Metabolite changes in human BIN-67 ovarian cancer cells after 24 h without glutamine

BIN-67 is a human line from small cell carcinoma of the ovary, hypercalcemic type, deficient in the chromatin remodellers SMARCA4 and SMARCA2. Such cells import glutamine through the transporter SLC38A2 and convert it via glutamate to 2-oxoglutarate to feed the TCA cycle. The cells were placed in glutamine-free RPMI with dialyzed serum for 24 hours and compared with cells in complete medium by GC-MS.

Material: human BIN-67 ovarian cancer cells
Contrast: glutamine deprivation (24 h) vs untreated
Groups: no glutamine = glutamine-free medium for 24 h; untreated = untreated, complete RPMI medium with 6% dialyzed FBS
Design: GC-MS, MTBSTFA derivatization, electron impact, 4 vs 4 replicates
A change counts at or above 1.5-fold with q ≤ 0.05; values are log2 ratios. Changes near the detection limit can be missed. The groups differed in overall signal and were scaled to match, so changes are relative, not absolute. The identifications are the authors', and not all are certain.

Of 71 compounds compared, 23 were higher and 15 lower in “no glutamine” than in “untreated”.

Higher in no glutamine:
compound,log2_fold_change,same_direction_in
Serine,+3.3,4/4
Valine,+3.2,4/4
Phenylalanine,+3.2,4/4
Tyrosine,+2.6,4/4
Hypoxanthine,+2.6,4/4
Tryptophan,+2.4,4/4
Lysine,+2.3,4/4
Histidine,+2.3,4/4
Glycerol 3-phosphate,+2.3,4/4
Threonine,+2.1,4/4
Homoserine,+2.1,4/4
Leucine,+1.9,4/4
Methionine,+1.9,4/4
Isoleucine,+1.6,4/4
Glycine,+1.4,4/4
Ornithine,+1.2,4/4
Glycerol,+1.2,4/4
Glycerol 2-phosphate,+1.2,4/4
Proline,+1.1,4/4
Asparagine,+1.1,4/4
Glycolic acid,+1.0,4/4
Alanine,+0.9,4/4
2-Hydroxybutyric acid,+0.8,4/4

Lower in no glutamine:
molecule,log2_fold_change,same_direction_in
Glutamine,-9.9,4/4
2-Oxoglutaric acid,-5.6,4/4
Aspartic acid,-5.4,4/4
Malic acid,-5.0,4/4
Pyruvic acid,-4.5,4/4
Citric acid,-4.2,4/4
Pyroglutamic acid,-3.6,4/4
Glutamic acid,-2.8,4/4
cis-Aconitic acid,-2.4,4/4
Fumaric acid,-2.2,4/4
Succinic acid,-1.3,4/4
N-Acetylalanine,-1.2,4/4
Aminoadipic acid,-1.2,4/4
Phosphoenolpyruvic acid,-1.2,3/3
Maleic acid,-1.1,4/4

Glutamine drops almost to nothing, and its downstream products collapse with it: glutamate, 2-oxoglutarate, malate, citrate and aspartate. Pyroglutamate falls as well, partly because it arises from glutamine during sample derivatization. Serine and essential amino acids such as valine and phenylalanine accumulate, consistent with reduced growth and protein synthesis.